## PA4328 – UspA domain-containing protein in Pseudomonas aeruginosa [Q9HW73]

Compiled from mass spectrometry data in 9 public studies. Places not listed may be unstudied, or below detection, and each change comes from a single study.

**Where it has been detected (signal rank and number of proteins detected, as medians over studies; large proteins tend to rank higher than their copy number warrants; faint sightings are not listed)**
- cultured cells  rank 1400 of 3300 (7 studies, 300 to 2100)
- cultured cells (Pseudomonas aeruginosa with Pseudomonas phage WCHPA-P1)  rank 2200 of 3400 (1 study)
- cultured cells (Pseudomonas aeruginosa with Pseudomonas phage phiKZ)  rank 2200 of 3300 (1 study)
- intracellular in epithelial cells (Pseudomonas aeruginosa with Homo sapiens)  rank 2700 of 4200 (1 study)

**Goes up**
- Pseudomonas aeruginosa clinical isolate LESB58 grown in cation-adjusted Mueller-Hinton broth | hydrogen peroxide (2 h) vs untreated 2 h control | 9.1x (n=4)
- Pseudomonas aeruginosa clinical isolate LESlike1 grown in cation-adjusted Mueller-Hinton broth | hydrogen peroxide (2 h) vs untreated 2 h control | 3.8x (n=4)

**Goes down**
- Pseudomonas aeruginosa clinical isolate LESB58 grown in cation-adjusted Mueller-Hinton broth | carbenicillin (4 h) vs untreated 4 h control | 3.8x (n=4)